## Proteome of wild-type mouse bone marrow pre-megakaryocyte/erythroid progenitors (preMegE) [1-263 of 4222]

Pre-megakaryocyte/erythroid progenitors (preMegEs) were sorted by flow cytometry from mouse bone marrow using surface markers (lineage-negative, Sca-1-negative, c-kit-positive, CD41-negative, Fc-gamma receptor-negative, CD150-positive, CD105-negative). These bipotent cells can still give rise to both megakaryocytes and red blood cells. Whole-cell lysates were digested and analysed by label-free mass spectrometry.

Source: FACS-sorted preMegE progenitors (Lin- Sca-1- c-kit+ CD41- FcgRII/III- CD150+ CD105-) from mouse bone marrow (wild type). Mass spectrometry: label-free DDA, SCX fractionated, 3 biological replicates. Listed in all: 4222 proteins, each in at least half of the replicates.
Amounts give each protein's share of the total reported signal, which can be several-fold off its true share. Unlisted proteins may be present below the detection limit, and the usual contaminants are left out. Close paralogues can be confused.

- H4c1 – Histone H4 [3%]
- Actb – Actin, cytoplasmic 1 [2.6%]
- Hist1h2bp/H2bc12/H2bc4/… – Histone H2B type 1-P [2%]
- Ppia – Peptidyl-prolyl cis-trans isomerase A [1.4%]
- Hspa8 – Heat shock cognate 71 kDa protein [1.1%]
- Hsp90ab1 – Heat shock protein HSP 90-beta [0.99%]
- Gapdh – Glyceraldehyde-3-phosphate dehydrogenase [0.93%]
- Tuba1b – Tubulin alpha-1B chain [0.89%]
- Ncl – Nucleolin [0.86%]
- H1-2 – Histone H1.2 [0.73%]
- Eef1a1 – Elongation factor 1-alpha 1 [0.7%]
- Tln1 – Talin-1 [0.62%]
- H1-5 – Histone H1.5 [0.61%]
- Cfl1 – Cofilin-1 [0.6%]
- Pfn1 – Profilin-1 [0.6%]
- Myh9 – Myosin-9 [0.6%]
- H1-4 – Histone H1.4 [0.59%]
- Tkt – Transketolase [0.58%]
- Ptma – Prothymosin alpha [0.56%]
- Ywhaz – 14-3-3 protein zeta/delta [0.55%]
- Hnrnpu – Heterogeneous nuclear ribonucleoprotein U [0.54%]
- Ca1 – Carbonic anhydrase 1 [0.53%]
- H1-1 – Histone H1.1 [0.51%]
- Tubb4b – Tubulin beta-4B chain [0.49%]
- Eef2 – Elongation factor 2 [0.46%]
- Hsp90aa1 – Heat shock protein HSP 90-alpha [0.46%]
- Lmnb1 – Lamin-B1 [0.45%]
- Hnrnpk – Heterogeneous nuclear ribonucleoprotein K [0.45%]
- Rps27a/Uba52/Ubb/… – Ubiquitin-ribosomal protein eS31 fusion protein [0.44%]
- Eno1 – Alpha-enolase [0.41%]
- Ldha – L-lactate dehydrogenase A chain [0.39%]
- Tpi1 – Triosephosphate isomerase [0.39%]
- Atp5f1b – ATP synthase F(1) complex catalytic subunit beta, mitochondrial [0.39%]
- Vim – Vimentin [0.37%]
- H2ax – Histone H2AX [0.37%]
- H3c2 – Histone H3.2 [0.36%]
- Hnrnpa2b1 – Heterogeneous nuclear ribonucleoproteins A2/B1 [0.35%]
- Aldh2 – Aldehyde dehydrogenase, mitochondrial [0.34%]
- Arhgdib – Rho GDP-dissociation inhibitor 2 [0.34%]
- Hnrnpm – Heterogeneous nuclear ribonucleoprotein M [0.34%]
- Tubb5 – Tubulin beta-5 chain [0.33%]
- Clic1 – Chloride intracellular channel protein 1 [0.33%]
- Flna – Filamin-A [0.32%]
- Rplp2 – Large ribosomal subunit protein P2 [0.32%]
- Pgk1 – Phosphoglycerate kinase 1 [0.32%]
- Trim28 – Transcription intermediary factor 1-beta [0.31%]
- Slc25a5 – ADP/ATP translocase 2 [0.31%]
- Macroh2a1 – Core histone macro-H2A.1 [0.3%]
- Ran/Rasl2-9 – GTP-binding nuclear protein Ran [0.3%]
- Prdx6 – Peroxiredoxin-6 [0.29%]
- Npm1 – Nucleophosmin [0.29%]
- Mdh2 – Malate dehydrogenase, mitochondrial [0.28%]
- Hnrnpl – Heterogeneous nuclear ribonucleoprotein L [0.28%]
- Hmgb1 – High mobility group protein B1 [0.28%]
- Ywhae – 14-3-3 protein epsilon [0.28%]
- Tagln2 – Transgelin-2 [0.27%]
- Atp5f1a – ATP synthase F(1) complex subunit alpha, mitochondrial [0.27%]
- Eif4a1 – Eukaryotic initiation factor 4A-I [0.26%]
- Ddx39b – Spliceosome RNA helicase Ddx39b [0.26%]
- Rplp0 – Large ribosomal subunit protein uL10 [0.26%]
- Prdx1 – Peroxiredoxin-1 [0.26%]
- Hnrnpa3 – Heterogeneous nuclear ribonucleoprotein A3 [0.26%]
- Ptbp1 – Polypyrimidine tract-binding protein 1 [0.26%]
- Rps3a – Small ribosomal subunit protein eS1 [0.26%]
- Vcp – Transitional endoplasmic reticulum ATPase [0.25%]
- Hspd1 – 60 kDa heat shock protein, mitochondrial [0.25%]
- Rpsa – Small ribosomal subunit protein uS2 [0.25%]
- Rps2 – Small ribosomal subunit protein uS5 [0.24%]
- Rps3 – Small ribosomal subunit protein uS3 [0.24%]
- Ca2 – Carbonic anhydrase 2 [0.24%]
- Rack1 – Small ribosomal subunit protein RACK1 [0.24%]
- Eif5a – Eukaryotic translation initiation factor 5A-1 [0.24%]
- Cct2 – T-complex protein 1 subunit beta [0.23%]
- Cbx3 – Chromobox protein homolog 3 [0.23%]
- Hnrnpf – Heterogeneous nuclear ribonucleoprotein F [0.23%]
- Pcbp1 – Poly(rC)-binding protein 1 [0.22%]
- Rpl7a – Large ribosomal subunit protein eL8 [0.22%]
- Uba1 – Ubiquitin-like modifier-activating enzyme 1 [0.22%]
- Rcc2 – Protein RCC2 [0.22%]
- Pkm – Pyruvate kinase PKM [0.22%]
- Pa2g4 – Proliferation-associated protein 2G4 [0.22%]
- Cct3 – T-complex protein 1 subunit gamma [0.21%]
- Rplp1 – Large ribosomal subunit protein P1 [0.21%]
- Anp32a – Acidic leucine-rich nuclear phosphoprotein 32 family member A [0.2%]
- Mdh1 – Malate dehydrogenase, cytoplasmic [0.2%]
- Hmgb2 – High mobility group protein B2 [0.2%]
- H1-3 – Histone H1.3 [0.2%, detected in 2 of 3]
- Aldoa – Fructose-bisphosphate aldolase A [0.2%]
- Ddx5 – Probable ATP-dependent RNA helicase DDX5 [0.2%]
- Rpl6 – Large ribosomal subunit protein eL6 [0.19%]
- Rpl14 – Large ribosomal subunit protein eL14 [0.19%]
- Calr – Calreticulin [0.19%]
- Pdia3 – Protein disulfide-isomerase A3 [0.19%]
- Sod1 – Superoxide dismutase [Cu-Zn] [0.19%]
- Stip1 – Stress-induced-phosphoprotein 1 [0.19%]
- Mcm3 – DNA replication licensing factor MCM3 [0.19%]
- Nme2 – Nucleoside diphosphate kinase B [0.19%]
- Rpl7 – Large ribosomal subunit protein uL30 [0.19%]
- Atic – Bifunctional purine biosynthesis protein ATIC [0.19%]
- Hdgf – Hepatoma-derived growth factor [0.19%]
- Cct5 – T-complex protein 1 subunit epsilon [0.19%]
- Rps4x – Small ribosomal subunit protein eS4 [0.19%]
- Hnrnpd – Heterogeneous nuclear ribonucleoprotein D0 [0.19%]
- Cct4 – T-complex protein 1 subunit delta [0.19%]
- Pabpc1 – Polyadenylate-binding protein 1 [0.19%]
- Msn – Moesin [0.18%]
- Sfpq – Splicing factor, proline- and glutamine-rich [0.18%]
- Tpm3 – Tropomyosin alpha-3 chain [0.18%]
- Rpl3 – Large ribosomal subunit protein uL3 [0.18%]
- Fam184a – Family with sequence similarity 184, member A [0.17%, detected in 2 of 3]
- Rps12 – Small ribosomal subunit protein eS12 [0.17%]
- Hnrnpc – Heterogeneous nuclear ribonucleoproteins C1/C2 [0.17%]
- Rpl18 – Large ribosomal subunit protein eL18 [0.17%]
- Hnrnpa1 – Heterogeneous nuclear ribonucleoprotein A1 [0.17%]
- Rps16 – Small ribosomal subunit protein uS9 [0.17%]
- Hnrnpab – Heterogeneous nuclear ribonucleoprotein A/B [0.17%]
- Fermt3 – Fermitin family homolog 3 [0.17%]
- Rpl4 – Large ribosomal subunit protein uL4 [0.17%]
- Pcna – Proliferating cell nuclear antigen [0.17%]
- Rps5 – Small ribosomal subunit protein uS7 [0.16%]
- Rps19 – Small ribosomal subunit protein eS19 [0.16%]
- Ahsa1 – Activator of 90 kDa heat shock protein ATPase homolog 1 [0.16%]
- Arhgdia – Rho GDP-dissociation inhibitor 1 [0.16%]
- Syncrip – Heterogeneous nuclear ribonucleoprotein Q [0.16%]
- Stmn1 – Stathmin [0.16%]
- Rps7 – Small ribosomal subunit protein eS7 [0.16%]
- Hspa4 – Heat shock 70 kDa protein 4 [0.16%]
- Myl6 – Myosin light polypeptide 6 [0.15%]
- Gdi2 – Rab GDP dissociation inhibitor beta [0.15%]
- Pebp1 – Phosphatidylethanolamine-binding protein 1 [0.15%]
- Tcp1 – T-complex protein 1 subunit alpha [0.15%]
- Cct6a – T-complex protein 1 subunit zeta [0.15%]
- Tardbp – TAR DNA-binding protein 43 [0.15%]
- Idh2 – Isocitrate dehydrogenase [NADP], mitochondrial [0.15%]
- Acta1 – Actin, alpha skeletal muscle [0.15%]
- Lcp1 – Plastin-2 [0.15%]
- Mcm5 – DNA replication licensing factor MCM5 [0.15%]
- Ssb – Lupus La protein homolog [0.15%]
- Hp1bp3 – Heterochromatin protein 1-binding protein 3 [0.15%]
- Khsrp – Far upstream element-binding protein 2 [0.14%]
- Rpl30 – Large ribosomal subunit protein eL30 [0.14%]
- Ahcy – Adenosylhomocysteinase [0.14%]
- Rpl5 – Large ribosomal subunit protein uL18 [0.14%]
- Mcm6 – DNA replication licensing factor MCM6 [0.14%]
- Plec – Plectin [0.14%]
- Cct8 – T-complex protein 1 subunit theta [0.14%]
- Cltc – Clathrin heavy chain 1 [0.13%]
- Park7 – Parkinson disease protein 7 homolog [0.13%]
- Ddx21 – Nucleolar RNA helicase 2 [0.13%]
- Taldo1 – Transaldolase [0.13%]
- Rpl12 – Large ribosomal subunit protein uL11 [0.13%]
- Rps8 – Small ribosomal subunit protein eS8 [0.13%]
- Rps18 – Small ribosomal subunit protein uS13 [0.13%]
- Rps9 – Small ribosomal subunit protein uS4 [0.12%]
- Mki67 – Proliferation marker protein Ki-67 [0.12%]
- Hspe1 – 10 kDa heat shock protein, mitochondrial [0.12%]
- Rps6 – Small ribosomal subunit protein eS6 [0.12%]
- Ywhaq – 14-3-3 protein theta [0.12%]
- Akr1b1 – Aldo-keto reductase family 1 member B1 [0.12%]
- Rpl23a – Large ribosomal subunit protein uL23 [0.12%]
- Hnrnpa0 – Heterogeneous nuclear ribonucleoprotein A0 [0.12%]
- Hsp90b1 – Endoplasmin [0.12%]
- Hspa9 – Stress-70 protein, mitochondrial [0.12%]
- Aco2 – Aconitate hydratase, mitochondrial [0.12%]
- P4hb – Protein disulfide-isomerase [0.11%]
- Rpl17 – Large ribosomal subunit protein uL22 [0.11%]
- Eprs1 – Bifunctional glutamate/proline--tRNA ligase [0.11%]
- Numa1 – Nuclear mitotic apparatus protein 1 [0.11%]
- Dhx9 – ATP-dependent RNA helicase A [0.11%]
- Hspa5 – Endoplasmic reticulum chaperone BiP [0.11%]
- Rpl13 – Large ribosomal subunit protein eL13 [0.11%]
- Mybbp1a – Myb-binding protein 1A [0.11%]
- Gpi – Glucose-6-phosphate isomerase [0.11%]
- Eef1g – Elongation factor 1-gamma [0.11%]
- Rpl31 – Large ribosomal subunit protein eL31 [0.11%]
- Iqgap1 – Ras GTPase-activating-like protein IQGAP1 [0.11%]
- Parp1 – Poly [ADP-ribose] polymerase 1 [0.11%]
- Mthfd1 – C-1-tetrahydrofolate synthase, cytoplasmic [0.11%]
- Cap1 – Adenylyl cyclase-associated protein 1 [0.11%]
- Eef1b – Elongation factor 1-beta [0.11%]
- Rps25 – Small ribosomal subunit protein eS25 [0.1%]
- Mcm4 – DNA replication licensing factor MCM4 [0.1%]
- Coro1a – Coronin-1A [0.1%]
- Rps14 – Small ribosomal subunit protein uS11 [0.1%]
- Psma7 – Proteasome subunit alpha type-7 [0.1%]
- Actn4 – Alpha-actinin-4 [0.1%]
- Ywhab – 14-3-3 protein beta/alpha [0.1%]
- Mcm2 – DNA replication licensing factor MCM2 [0.1%]
- Phgdh – D-3-phosphoglycerate dehydrogenase [0.1%]
- Eef1d – Elongation factor 1-delta [0.1%]
- Mcm7 – DNA replication licensing factor MCM7 [0.1%]
- Nop56 – Nucleolar protein 56 [0.099%]
- Rpl11 – Large ribosomal subunit protein uL5 [0.098%]
- U2af2 – Splicing factor U2AF 65 kDa subunit [0.098%]
- Hadha – Trifunctional enzyme subunit alpha, mitochondrial [0.097%]
- Rps20 – Small ribosomal subunit protein uS10 [0.097%]
- Gpx1 – Glutathione peroxidase 1 [0.096%]
- Psme1 – Proteasome activator complex subunit 1 [0.096%]
- Hnrnpul2 – Heterogeneous nuclear ribonucleoprotein U-like protein 2 [0.096%]
- Vars1 – Valine--tRNA ligase [0.095%]
- Naca – Nascent polypeptide-associated complex subunit alpha, muscle-specific form [0.095%]
- Hnrnpr – Heterogeneous nuclear ribonucleoprotein Q [0.095%]
- Capzb – F-actin-capping protein subunit beta [0.095%]
- Lgals1 – Galectin-1 [0.094%]
- Tmpo – Lamina-associated polypeptide 2, isoforms alpha/zeta [0.093%]
- Cct7 – T-complex protein 1 subunit eta [0.093%]
- Lta4h – Leukotriene A-4 hydrolase [0.092%]
- Snrnp200 – U5 small nuclear ribonucleoprotein 200 kDa helicase [0.092%]
- Dars1 – Aspartate--tRNA ligase, cytoplasmic [0.092%]
- Hmgn5 – High mobility group nucleosome-binding domain-containing protein 5 [0.092%]
- Smarcc1 – SWI/SNF complex subunit SMARCC1 [0.092%]
- Rpl10a – Large ribosomal subunit protein uL1 [0.091%]
- Fkbp4 – Peptidyl-prolyl cis-trans isomerase FKBP4 [0.091%]
- Rpl24 – Large ribosomal subunit protein eL24 [0.091%]
- Hnrnph1 – Heterogeneous nuclear ribonucleoprotein H [0.09%]
- Rps13 – Small ribosomal subunit protein uS15 [0.09%]
- Dync1h1 – Cytoplasmic dynein 1 heavy chain 1 [0.09%]
- Ruvbl1 – RuvB-like 1 [0.089%]
- Gart – Trifunctional purine biosynthetic protein adenosine-3 [0.089%]
- Rps21 – Small ribosomal subunit protein eS21 [0.088%]
- Tmsb4x – Thymosin beta-4 [0.088%]
- Kpnb1 – Importin subunit beta-1 [0.088%]
- Actr3 – Actin-related protein 3 [0.088%]
- Prpf8 – Pre-mRNA-processing-splicing factor 8 [0.087%]
- Rpl22 – Large ribosomal subunit protein eL22 [0.087%]
- Prpf19 – Pre-mRNA-processing factor 19 [0.087%]
- Rpl26 – Large ribosomal subunit protein uL24 [0.087%]
- Chd4 – Chromodomain-helicase-DNA-binding protein 4 [0.086%]
- Rnh1 – Ribonuclease inhibitor [0.086%]
- Rps17 – Small ribosomal subunit protein eS17 [0.086%]
- Ifi47 – GTP-binding protein [0.086%]
- Srsf2 – Serine/arginine-rich splicing factor 2 [0.085%]
- Cad – Multifunctional protein CAD [0.085%]
- Anxa5 – Annexin A5 [0.083%]
- Cse1l – Exportin-2 [0.083%]
- Rac2 – Ras-related C3 botulinum toxin substrate 2 [0.083%]
- Sumo3 – Small ubiquitin-related modifier 3 [0.083%]
- Ptges3 – Prostaglandin E synthase 3 [0.083%]
- Fasn – Fatty acid synthase [0.082%]
- Cnbp – CCHC-type zinc finger nucleic acid binding protein [0.082%]
- Nop58 – Nucleolar protein 58 [0.082%]
- Rpl23 – Large ribosomal subunit protein uL14 [0.081%]
- Dnmt1 – DNA (cytosine-5)-methyltransferase 1 [0.081%]
- Canx – Calnexin [0.081%]
- Tpr – Nucleoprotein TPR [0.081%]
- Paics – Bifunctional phosphoribosylaminoimidazole carboxylase/phosphoribosylaminoimidazole succinocarboxamide synthetase [0.081%]
- Ddx17 – Probable ATP-dependent RNA helicase DDX17 [0.08%]
- Ppp2r1a – Serine/threonine-protein phosphatase 2A 65 kDa regulatory subunit A alpha isoform [0.08%]
- Serbp1 – SERPINE1 mRNA-binding protein 1 [0.079%]
- Aldh9a1 – 4-trimethylaminobutyraldehyde dehydrogenase [0.079%]
- Pnp – Purine nucleoside phosphorylase [0.078%]
- Ywhag – 14-3-3 protein gamma [0.078%]
- Pcbp2 – Poly(rC)-binding protein 2 [0.078%]
- Snd1 – Staphylococcal nuclease domain-containing protein 1 [0.078%]
- Ybx1 – Y-box-binding protein 1 [0.078%]
- H2az2/H2az1 – Histone H2A.V [0.078%]
- Ywhah – 14-3-3 protein eta [0.077%]
- Srsf1 – Serine/arginine-rich splicing factor 1 [0.077%]
- Hmgb3 – High mobility group protein B3 [0.077%]
- Rpl35 – Large ribosomal subunit protein uL29 [0.077%]
- Wdr1 – WD repeat-containing protein 1 [0.077%]
- Got2 – Aspartate aminotransferase, mitochondrial [0.076%]
- Smc3 – Structural maintenance of chromosomes protein 3 [0.076%]

Histones, actin, chaperones and glycolytic enzymes dominate the top, as expected for small proliferating progenitors. Carbonic anhydrase 1, an erythroid marker, already ranks in the top 25 proteins.